== rib-5 – Riboflavin synthase, Neurospora crassa ==

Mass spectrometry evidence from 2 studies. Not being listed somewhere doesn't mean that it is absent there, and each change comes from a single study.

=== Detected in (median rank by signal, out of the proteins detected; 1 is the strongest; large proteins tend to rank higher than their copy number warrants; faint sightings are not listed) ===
cultured cells: rank 1900 of 3600 (1 study)
conidia: rank 2000 of 3600 (1 study)
mycelium: rank 2200 of 3600 (1 study)